**Mus musculus Serine/threonine-protein kinase RIO2 (Riok2) [Q9CQS5]**

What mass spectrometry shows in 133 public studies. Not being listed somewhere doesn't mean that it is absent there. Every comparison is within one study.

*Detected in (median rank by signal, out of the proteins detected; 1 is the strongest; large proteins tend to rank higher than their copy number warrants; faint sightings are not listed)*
- ML-1 cells; rank 1900 of 7000 (1 study)
- activated CD4+ T cells; rank 1900 of 4600 (2 studies, 1700 to 2100)
- MH22a cells; rank 2200 of 6300 (1 study)
- BMA3.1A7 cells; rank 2100 of 5500 (1 study)
- Pfa1 cells; rank 2000 of 4100 (1 study)
- anterior presomitic mesoderm; rank 2800 of 7500 (1 study)
- IMG microglial cells; rank 2800 of 7700 (2 studies, 1700 to 3900)
- posterior presomitic mesoderm; rank 2800 of 7400 (1 study)
- somites; rank 2900 of 7500 (1 study)
- embryo; rank 2600 of 5700 (1 study)
- neuroblastoma tumor; rank 3200 of 8200 (2 studies, 2900 to 3600)
- Th2 cells; rank 3000 of 7200 (1 study)
- RAW264.7 cells; rank 2600 of 5300 (3 studies, 2500 to 2900)
- muscle satellite cells; rank 1900 of 2700 (1 study)
- Hepa 1-6 cells; rank 2900 of 6100 (2 studies, 2200 to 3600)
- head; rank 2800 of 5800 (1 study)
- embryonic stem cells; rank 2700 of 5100 (22 studies, middle half 2100 to 3000)
- E0771 cells; rank 3000 of 6000 (1 study)
- activated B cells; rank 3400 of 7800 (2 studies, 2500 to 4300)
- colon epithelial cells; rank 2800 of 4700 (1 study)
- BV-2 cells; rank 3200 of 6200 (3 studies, 2700 to 4300)
- immortalized bone marrow-derived macrophages; rank 2900 of 5100 (3 studies, 2200 to 3000)
- blood progenitor cells; rank 3700 of 8300 (1 study)
- preCFU-E bone marrow progenitors; rank 2700 of 4400 (1 study)
- naive CD4+ T cells; rank 2600 of 3800 (1 study)
- CD8+ T cells; rank 3400 of 6800 (7 studies, 2300 to 4400)
- J774A.1 cells; rank 3200 of 5900 (1 study)
- NIH-3T3 cells; rank 3200 of 5700 (5 studies, 1700 to 4000)
- MEF cells; rank 3000 of 5100 (1 study)
- spinal cord stem cell cultures; rank 3800 of 7700 (1 study)
- small cell lung cancer cells; rank 3300 of 5700 (1 study)
- primary myoblasts; rank 3400 of 6000 (1 study)
- muscle stem cells; rank 3600 of 6900 (1 study)
- T-cell blasts; rank 2900 of 4100 (1 study)
- B cells; rank 3900 of 7500 (1 study)
- Ba/F3 cells; rank 3300 of 5300 (2 studies, 2900 to 3700)
- embryonic fibroblasts; rank 3700 of 6800 (12 studies, middle half 2600 to 4600)
- C2C12 cells; rank 3500 of 6100 (2 studies, 2900 to 4200)
- gastruloids; rank 3200 of 5000 (1 study)
- retinal progenitor cells; rank 3100 of 4700 (1 study)
- naive CD8+ T cells; rank 3000 of 4300 (1 study)
- pancreatic cancer organoids; rank 3300 of 5100 (1 study)
- mini-oocytes; rank 3600 of 6000 (1 study)
- cytotoxic T cells; rank 3800 of 6300 (4 studies, 3500 to 3900)
- LLC cells; rank 3500 of 5500 (1 study)
- γδT17 cells; rank 3800 of 6100 (1 study)
- pluripotent stem cells; rank 4000 of 7000 (1 study)
- immortalized macrophages; rank 3400 of 4900 (1 study)
- Neuro-2a cells; rank 4100 of 7200 (2 studies, 3900 to 4400)
- B16 cells; rank 3700 of 5600 (1 study)
- T cells; rank 4100 of 6800 (2 studies, 3600 to 4500)
- fibroblasts; rank 4500 of 7900 (1 study)
- CD4+ T cells; rank 4500 of 7500 (2 studies, 3800 to 5200)
- tenocytes; rank 4300 of 6200 (1 study)
- MutuDC cells; rank 4400 of 6400 (1 study)
- hematopoietic progenitor cells; rank 4500 of 6600 (1 study)
- B16-F10 cells; rank 4800 of 7400 (1 study)
- lymph node T cells; rank 4700 of 7000 (1 study)
- liver; rank 5100 of 7500 (8 studies, middle half 4400 to 5500)
- MIN6 cells; rank 5400 of 8300 (1 study)
- glomeruli; rank 6000 of 9700 (1 study)
- spinal cord macrophages; rank 5700 of 8400 (1 study)
- kidney; rank 6900 of 11000 (1 study)

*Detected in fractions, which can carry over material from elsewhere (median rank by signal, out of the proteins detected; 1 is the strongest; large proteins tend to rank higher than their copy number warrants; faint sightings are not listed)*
- J774 macrophages, light membranes; rank 920 of 3100 (1 study)

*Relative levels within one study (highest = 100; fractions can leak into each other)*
- fractions of neural stem cells: cytosol 100, whole 48, nucleus 15

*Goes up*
- 50 uM H2O2 for 12 h vs untreated [mouse 661W photoreceptor-derived cells]: 1.4× (n=3)
- LPS + IL-4 stimulation vs naive [primary B cells from mouse lymph nodes, activated in culture]: 9.8× (n=3)
- activated vs naive [primary B cells from mouse lymph nodes]: 6.2× (n=3)
- LPS and IL-4 (24 h) vs naive [CD19+ B cells sorted from lymph nodes of adult C57BL/6 mice]: 4.4× (n=3)
- anti-CD40 (40 h) vs naive [B cells purified from lymph nodes of adult C57BL/6 mice]: 1.6× (n=3)
- anti-CD40 + IL-4 (40 h) vs naive [B cells purified from lymph nodes of adult C57BL/6 mice]: 2× (n=3)
- anti-IgM (40 h) vs naive [B cells purified from lymph nodes of adult C57BL/6 mice]: 2.6× (n=3)
- anti-IgM + anti-CD40 (40 h) vs naive [B cells purified from lymph nodes of adult C57BL/6 mice]: 3.3× (n=3); this study has 2 more such comparisons
- CD3/CD28 activation for 24 h vs non-stimulated, empty vector [primary CD4+ T cells from mice transduced with an empty vector]: 2.1× (n=4)
- CD3/CD28 activation for 48 h vs non-stimulated, empty vector [primary CD4+ T cells from mice transduced with an empty vector]: 2.2× (n=4)
- CD3/CD28 stimulation for 48 h vs not stimulated, Foxk1 knockout [CD8+ T cells from wild-type mice]: 2.3× (n=4)
- wild-type C. rodentium-attached cells (6 dpi) vs uninfected [EpCAM+ colonic epithelial cells sorted from distal colon of C57BL/6 mice]: 1.5× (n=3)
- CRM12 C. rodentium-attached cells (6 dpi) vs uninfected [EpCAM+ colonic epithelial cells sorted from distal colon of C57BL/6 mice]: 1.4× (n=3)
- day 3 vs day 0 of reprogramming, wild-type [mouse embryonic fibroblasts and early iPSC colonies during reprogramming with Yamanaka factors]: 2.7× (n=3)
- day 3 vs day 0 of reprogramming, CYLD-deficient [mouse embryonic fibroblasts and early iPSC colonies during reprogramming with Yamanaka factors]: 2.3× (n=3)
- Lonp1 siRNA knockdown vs non-targeting siRNA, both in Clpp knockout cells [immortalized mouse embryonic fibroblasts]: quantified only in CLPP KO + LONP1 KD (n=3)
- 48 h of epiblast-like cell induction vs untreated [mouse embryonic stem cells (E14TG2a) differentiated towards epiblast-like cells]: 1.8× (n=4)
- 72 h of epiblast-like cell induction vs untreated [mouse embryonic stem cells (E14TG2a) differentiated towards epiblast-like cells]: 1.6× (n=4)
- serum/LIF steady state vs 2iL ground state [mouse E14Tg2a embryonic stem cells]: 2.3× (n=3)
- 2iL to serum/LIF for 1 day vs 2iL [mouse E14Tg2a embryonic stem cells]: 1.5× (n=3)
- 2iL to serum/LIF for 7 days vs 2iL [mouse E14Tg2a embryonic stem cells]: 1.7× (n=3)
- RAPIDASH eluate vs sucrose cushion pellet [ribosome-associated proteins enriched by RAPIDASH from mouse E14 embryonic stem cells vs ribosome-containing sucrose cushion pellet from mouse E14 embryonic stem cells]: 1.4× (n=3)
- 48 h vs 0 h [mouse embryonic stem cell-derived gastruloids]: 1.5× (n=3)
- valinomycin with oleic acid vs valinomycin alone [mouse NIH-3T3 fibroblasts]: quantified only in Valinomycin + oleic acid (n=3)

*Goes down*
- rapamycin vs no rapamycin, both with anti-IgM + anti-CD40 + IL-4 [primary B cells from mouse lymph nodes, activated in culture]: 1.8× (n=3)
- quizartinib (24 h) vs untreated [mouse Ba/F3 cells expressing FLT3-ITD with the insertion in the juxtamembrane domain]: quantified only in JMD untreated (n=4)
- ZNG1 mutant vs wild type, both with Beng50 [cultured mouse cells with mutant ZNG1 vs cultured mouse cells with wild-type ZNG1]: 1.7× (n=4)
- CYLD-deficient vs wild-type, day 3 of reprogramming [mouse embryonic fibroblasts and early iPSC colonies during reprogramming with Yamanaka factors]: 1.9× (n=3)
- CYLD-deficient vs wild-type, day 4 of reprogramming [mouse embryonic fibroblasts and early iPSC colonies during reprogramming with Yamanaka factors]: 1.6× (n=3)
- Clpp knockout vs control, both with non-targeting siRNA [immortalized mouse embryonic fibroblasts]: quantified only in control (n=3)
- mTOR inhibitor (12 h) vs untreated [mouse E14 embryonic stem cells]: 2.7× (n=3)
- mTOR inhibitor (48 h) vs untreated [mouse E14 embryonic stem cells]: 2.9× (n=3)
- 120 h vs 0 h [mouse embryonic stem cell-derived gastruloids]: 1.6× (n=3)
- Pam3CSK4 priming then transfected lipid IVa vs untreated [immortalized bone-marrow-derived macrophages from mice]: 1.7× (n=3)
- IgE and IL-4 vs untreated [cultured primary mouse mast cells]: 2.1× (n=4)
- IgE and IL-33 vs untreated [cultured primary mouse mast cells]: 2.8× (n=4)
- IgE, IL-4 and IL-33 vs untreated [cultured primary mouse mast cells]: 1.9× (n=4)
- low arginine vs normal arginine medium, both with DMSO [mouse MBEC4 brain microvascular endothelial cells]: 1.5× (n=3)
- low arginine vs normal arginine medium, both with GCN2iB [mouse MBEC4 brain microvascular endothelial cells]: 1.7× (n=3)
- osmotic stress (sucrose 450 mosm/L, 24 h) vs control medium, both mock transfected [mouse embryonic fibroblast (MEF) cells]: 2.8× (n=5)
- osmotic stress (sucrose 450 mosm/L, 24 h) vs control medium, both Bpgm knockdown [mouse embryonic fibroblast (MEF) cells]: 2.4× (n=5)
- tirapazamine-resistant subline (kept in 5 µM tirapazamine) vs parental line [mouse MH22a hepatoma cells]: 1.9× (n=3)
- valinomycin vs vehicle [mouse NIH-3T3 fibroblasts]: quantified only in DMSO control (n=3)
- postnatal day 10 vs day 5 [oocytes isolated from mouse ovaries]: 2.5× (n=6)
- IFN-γ and LPS (24 h) vs untreated [mouse RAW264.7 macrophage cell line]: 2.1× (n=3, technical repeats)
- early pachytene vs zygotene spermatocytes [sorted male germ cells from mouse testis]: 2× (n=3)

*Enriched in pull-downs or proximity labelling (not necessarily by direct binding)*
- SSBP1 antibody vs PABPC1 antibody [antibody-guided proximity-labeling pull-downs from mouse RAW264.7 macrophage cells]: 3.3× (n=3)

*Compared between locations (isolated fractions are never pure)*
- nucleus vs whole cell input [mouse neural stem cells]: 3.2× lower (n=4)
- nucleus vs cytosol [mouse neural stem cells]: 6.7× lower (n=4)
- preCFU-E vs preMegE, both wild type [Mus musculus]: 1.7× higher (n=3)

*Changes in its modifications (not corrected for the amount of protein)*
- S433 phosphorylation (Q9CQS5): JAK2 V617F vs wild-type JAK2, both untreated [mouse Ba/F3 pro-B cells expressing JAK2]: 2.3× higher (n=4)
- S433 phosphorylation (Q9CQS5): ruxolitinib and EPO vs EPO alone, wild-type JAK2 [mouse Ba/F3 pro-B cells expressing JAK2]: 1.7× higher (n=4)
- S433 phosphorylation (Q9CQS5): Ybx1 shRNA knockdown vs non-targeting shRNA [mouse Ba/F3 pro-B cells expressing JAK2 V617F]: 4.6× lower (n=4)
- S433 phosphorylation (Q9CQS5): quizartinib (24 h) vs untreated [mouse Ba/F3 cells expressing FLT3-ITD with the insertion in the juxtamembrane domain]: 2.9× lower (n=4)
- S437 phosphorylation (Q9CQS5): JAK2 V617F vs wild-type JAK2, both untreated [mouse Ba/F3 pro-B cells expressing JAK2]: 2.1× higher (n=4)
- S437 phosphorylation (Q9CQS5): ruxolitinib and EPO vs EPO alone, wild-type JAK2 [mouse Ba/F3 pro-B cells expressing JAK2]: 1.9× higher (n=4)
- S478 phosphorylation (Q9CQS5): JAK2 V617F vs wild-type JAK2, both untreated [mouse Ba/F3 pro-B cells expressing JAK2]: 4× higher (n=4)
- S481 phosphorylation (Q9CQS5): JAK2 V617F vs wild-type JAK2, both untreated [mouse Ba/F3 pro-B cells expressing JAK2]: 3.7× higher (n=4)
- S481 phosphorylation (Q9CQS5): etoposide (0.5 µM, 4 h) vs untreated [mouse embryonic stem cells grown in SILAC medium]: 1.6× lower (n=2)
- S484 phosphorylation (Q9CQS5): JAK2 V617F vs wild-type JAK2, both untreated [mouse Ba/F3 pro-B cells expressing JAK2]: 4.4× higher (n=4)
- S484 phosphorylation (Q9CQS5): Ybx1 shRNA knockdown vs non-targeting shRNA [mouse Ba/F3 pro-B cells expressing JAK2 V617F]: 1.8× higher (n=4)
- S484 phosphorylation (Q9CQS5): etoposide (0.5 µM, 4 h) vs untreated [mouse embryonic stem cells grown in SILAC medium]: 1.5× lower (n=2)
- S487 phosphorylation (Q9CQS5): JAK2 V617F vs wild-type JAK2, both untreated [mouse Ba/F3 pro-B cells expressing JAK2]: quantified only in V617F untreated (n=4)
- S487 phosphorylation (Q9CQS5): ruxolitinib and EPO vs EPO alone, wild-type JAK2 [mouse Ba/F3 pro-B cells expressing JAK2]: 2.4× higher (n=4)